Ixodes ricinus A0A131XX88 (putative ribosomal protein l19, partial)

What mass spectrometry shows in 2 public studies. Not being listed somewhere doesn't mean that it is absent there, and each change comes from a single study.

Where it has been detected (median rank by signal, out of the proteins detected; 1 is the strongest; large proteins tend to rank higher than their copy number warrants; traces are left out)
- midgut	no. 290 of 800 (1 study)

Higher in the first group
- 1 day of feeding vs unfed — midgut of adult female Ixodes ricinus ticks — 7.4-fold (n=3)
- 3 days of feeding vs unfed — midgut of adult female Ixodes ricinus ticks — 12-fold (n=3)
- 5 days of feeding vs unfed — midgut of adult female Ixodes ricinus ticks — 2.5-fold (n=3)
- 6 days after detachment vs unfed — midgut of adult female Ixodes ricinus ticks — 12-fold (n=3)
- 11 days after detachment vs unfed — midgut of adult female Ixodes ricinus ticks — 4.8-fold (n=3)